# Aldehyde oxidase 3 (Aox3), Rattus norvegicus

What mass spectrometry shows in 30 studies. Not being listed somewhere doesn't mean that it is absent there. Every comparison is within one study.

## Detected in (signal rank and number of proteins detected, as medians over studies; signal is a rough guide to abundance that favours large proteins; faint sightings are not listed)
- liver  #410 of 3000 (12 studies, middle half 270 to 470)
- cochlea  #830 of 2000 (1 study)
- kidney  #1700 of 7300 (3 studies, 840 to 2500)
- lung  #1800 of 5100 (3 studies, 1600 to 3400)
- primary hepatocytes  #1200 of 2200 (1 study)
- testis  #1500 of 3000 (4 studies, 1400 to 2900)
- neurointermediate lobe of pituitary  #2400 of 7400 (2 studies, 2100 to 2700)
- submandibular gland  #2000 of 4700 (1 study)
- heart  #2300 of 4400 (4 studies, 2000 to 3300)
- heart left ventricle  #2300 of 3900 (1 study)
- trigeminal ganglion  #2700 of 4800 (1 study)
- spinal cord  #4100 of 6200 (3 studies, 1700 to 4900)

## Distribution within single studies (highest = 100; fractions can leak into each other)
- liver 100, testis 9, lung 5, heart 3

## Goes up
- liver of adult female Wistar rats; pregnancy (day 18 of gestation) vs non-pregnant: 1.5× (n=7)

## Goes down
- cerebral arteries of spontaneously hypertensive rats vs cerebral arteries of Wistar Kyoto rats; spontaneously hypertensive vs normotensive Wistar Kyoto rats at 30 weeks: 2.4× (n=4)
- liver of rats; ZSF1 obese HFpEF vs WKY control: 4× (n=5)

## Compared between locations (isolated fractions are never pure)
- Rattus norvegicus; brain vs liver: quantified only in liver (n=3)
- Rattus norvegicus; kidney vs liver: 3× lower (n=3)
- Rattus norvegicus; testis vs liver, both fresh frozen: 16× lower (n=4)
- Rattus norvegicus; testis vs liver: 3.6× lower (n=3)